== Rbmxl2, RNA-binding motif protein, X-linked-like 2 in Mus musculus [Q9DAE2] ==

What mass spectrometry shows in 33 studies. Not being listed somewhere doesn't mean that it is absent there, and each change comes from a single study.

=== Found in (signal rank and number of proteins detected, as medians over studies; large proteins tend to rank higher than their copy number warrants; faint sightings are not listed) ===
- CGR8 cells; #520 of 6000 (1 study)
- gastruloids; #510 of 5000 (1 study)
- spermatogonia; #490 of 4600 (1 study)
- pluripotent stem cells; #680 of 7000 (1 study)
- embryonic stem cells; #620 of 4900 (15 studies, middle half 520 to 720)
- mini-oocytes; #850 of 6000 (1 study)
- testis; #1400 of 6600 (4 studies, 370 to 3700)
- full-grown oocytes; #1400 of 4200 (1 study)

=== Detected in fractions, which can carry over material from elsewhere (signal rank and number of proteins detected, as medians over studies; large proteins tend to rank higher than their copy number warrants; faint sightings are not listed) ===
- pachytene/diplotene/diakinesis spermatocytes, chromatin; #20 of 2000 (1 study)
- pluripotent stem cells, chromatin; #42 of 5600 (1 study)
- leptotene/zygotene spermatocytes, chromatin; #51 of 1700 (1 study)
- embryonic stem cells, chromatin; #160 of 3400 (4 studies, 89 to 290)
- early differentiated embryonic stem cells, chromatin; #350 of 4200 (1 study)
- embryonic stem cells, nucleus; #470 of 4200 (3 studies, 340 to 530)
- embryonic stem cells, nuclear extract; #560 of 3800 (1 study)
- stem cells, chromatin; #720 of 4600 (1 study)
- epiblast stem cells, chromatin; #800 of 4000 (1 study)

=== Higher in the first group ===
- oocyte-like cells (mini-oocytes) induced in culture from mouse embryonic stem cells vs fully grown oocytes collected from ovaries of mice; 4F mini-oocytes (day 21) vs in vivo fully grown oocytes: 2.4× (n=3)
- oocyte-like cells (mini-oocytes) induced in culture from mouse embryonic stem cells vs fully grown oocytes collected from ovaries of mice; 8F mini-oocytes (day 21) vs in vivo fully grown oocytes: 2.2× (n=3)

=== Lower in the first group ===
- mouse embryonic stem cells (E14TG2a) differentiated towards epiblast-like cells; 72 h of epiblast-like cell induction vs untreated: 2.7× (n=4)
- mouse embryonic stem cell-derived gastruloids; 72 h vs 0 h: 2.6× (n=3)
- mouse embryonic stem cell-derived gastruloids; 96 h vs 0 h: 3.3× (n=3)
- mouse embryonic stem cell-derived gastruloids; 120 h vs 0 h: 4.9× (n=3)
- oocytes isolated from mouse ovaries; postnatal day 15 vs day 10: 2.1× (n=6)
- oocytes isolated from mouse ovaries; postnatal day 21 vs day 15: 1.9× (n=6)

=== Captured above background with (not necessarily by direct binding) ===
- anti-FLAG pull-downs from Eif4a2-knockout mouse embryonic stem cells; FLAG-Eif4a2 isoform 1 pull-down vs empty FLAG vector: 15× (n=3)
- anti-KLF5 and control IgG immunoprecipitations from mouse E14 embryonic stem cells; KLF5 antibody pull-down vs IgG control: 12× (n=3)
- streptavidin pull-downs from nuclear lysates of mouse TNG-A embryonic stem cells lacking Zbtb2 and Zbtb25, with BirA; Zbtb2-AVI pull-down vs no-bait control pull-down: quantified only in Zbtb2-AVI (n=3)
- streptavidin pull-downs from nuclear lysates of mouse TNG-A embryonic stem cells with BirA; Zbtb2-HAF pull-down vs no-bait control pull-down, wild-type cells: quantified only in Zbtb2-HAF wild type (n=3)

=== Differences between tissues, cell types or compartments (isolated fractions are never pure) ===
- FACS-sorted cells from mouse embryonic stem cell-derived gastruloids; BFP-positive vs reporter-negative cells: 31× higher (n=3)

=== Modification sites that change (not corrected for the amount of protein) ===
- S125 phosphorylation (Q9DAE2): mouse embryonic stem cells (E14TG2a) differentiated towards epiblast-like cells; 72 h of epiblast-like cell induction vs untreated: 2.2× lower (n=4)
- S234 phosphorylation (Q9DAE2): mouse embryonic stem cells (E14TG2a) differentiated towards epiblast-like cells; 72 h of epiblast-like cell induction vs untreated: 2.5× lower (n=4)
- S329 phosphorylation (Q9DAE2): Erk1-knockout, Erk2-null mouse embryonic stem cells expressing analogue-sensitive Erk2 Q103A and inducible cRAF-ErT2; 4OHT induction of cRAF-ErT2 (2 h) vs non-induced, both with DMSO: 1.8× lower (n=3)
- S330 phosphorylation (Q9DAE2): Erk1-knockout, Erk2-null mouse embryonic stem cells expressing analogue-sensitive Erk2 Q103A and inducible cRAF-ErT2; 4OHT induction of cRAF-ErT2 (2 h) vs non-induced, both with DMSO: 1.7× lower (n=3)
- S345 phosphorylation (Q9DAE2): mouse embryonic stem cells (E14TG2a) differentiated towards epiblast-like cells; 72 h of epiblast-like cell induction vs untreated: 2.3× lower (n=4)
- S345 phosphorylation (Q9DAE2): Erk1-knockout, Erk2-null mouse embryonic stem cells expressing analogue-sensitive Erk2 Q103A and inducible cRAF-ErT2; 4OHT induction of cRAF-ErT2 (2 h) vs non-induced, both with DMSO: 1.3× lower (n=3)